Fat body ER-targeted BirA*G3 labeling versus a no-ligase lacZ control in Drosophila melanogaster larval hemolymph at the onset of wing disc repair

An ER-lumen-targeted biotin ligase, BirA*G3, was expressed in the larval fat body of biotin-fed larvae, tagging proteins that enter the secretory pathway. Tagged proteins were recovered from cell-free hemolymph on NeutrAvidin beads at 0 h after genetic ablation of the wing disc. Control larvae express lacZ and no ligase.

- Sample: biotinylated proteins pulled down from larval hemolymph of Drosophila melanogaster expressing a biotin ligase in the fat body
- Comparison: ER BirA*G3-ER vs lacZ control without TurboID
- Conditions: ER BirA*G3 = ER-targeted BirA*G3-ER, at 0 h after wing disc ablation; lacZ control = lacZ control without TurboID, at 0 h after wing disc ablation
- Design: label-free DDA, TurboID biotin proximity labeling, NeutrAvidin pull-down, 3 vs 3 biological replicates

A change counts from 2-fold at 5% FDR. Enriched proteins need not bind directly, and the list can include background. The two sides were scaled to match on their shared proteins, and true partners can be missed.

Of 138 proteins tested, 36 were enriched.

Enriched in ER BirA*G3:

| Gene name | Protein | Factor |
| --- | --- | --- |
| Pdi | Protein disulfide-isomerase | 820-fold |
| Obp99b | GEO09079p1 | 460-fold |
| Lsp1alpha | Larval serum protein 1 alpha chain | 300-fold |
| CG2444 | CG2444, isoform A | 140-fold |
| Lsp2 | Larval serum protein 2, isoform B | 140-fold |
| CG5390-RA | CG5390, isoform A | 110-fold |
| Lsp1beta | Larval serum protein 1 beta, isoform B | 95-fold |
| Lsp1gamma | Larval serum protein 1 gamma chain | 94-fold |
| Idgf6 | Imaginal disk growth factor 6 | 85-fold |
| NimB2 | HL01444p | 56-fold |
| bnb | Protein bangles and beads | 49-fold |
| Gel | Gelsolin | 44-fold |
| cv-d | Crossveinless d | 36-fold |
| fon | Fondue, isoform B | 28-fold |
| nec | GH10112p | 26-fold |
| Arlr | Endoribonuclease Arlr | 22-fold |
| Dmel\CG2233 | GH20802p | 22-fold |
| LanA | Laminin subunit alpha | 21-fold |
| Nap1 | LD21576p | 20-fold |
| Tig | Tiggrin, isoform B | 20-fold |
| apolpp | Apolipophorins | 11-fold |
| Dmel\CG15717 | CG15717-PA | 8.6-fold |
| Hml | Hemolectin, isoform B | 6.9-fold |
| PGRP-SD | Peptidoglycan-recognition protein SD | 6.1-fold |
| CG4408 | CG4408, isoform A | 5.1-fold |

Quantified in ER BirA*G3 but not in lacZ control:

| Symbol | Protein | Replicates detected |
| --- | --- | --- |
| TotA | Protein Turandot A | 3/3 |
| IM33 | Immune induced molecule 33, isoform A | 3/3 |
| CG9691 | CG9691, isoform A | 3/3 |
| Dmel\CG18563 | LP21446p | 3/3 |
| Idgf4 | Chitinase-like protein Idgf4 | 3/3 |
| Dmel\CG16713 | RH15675p | 3/3 |
| Tep4 | Thioester-containing protein 4, isoform C | 3/3 |
| Col4a1 | Collagen alpha-1(IV) chain | 3/3 |
| Obp99c | GEO07291p1 | 3/3 |
| Fer2LCH | Ferritin | 3/3 |
| CG5080 | CG5080, isoform A | 3/3 |

Pdi, the ER-resident disulfide isomerase, gives the strongest signal, followed by odorant-binding protein 99b and the larval serum proteins. Clotting and basement membrane proteins (Fondue, Tiggrin, Hemolectin, laminin A, collagen IV) are also gained, and the ferritin light chain was not detected in the control. The control has no ligase, so gains reflect labeled protein over bead background.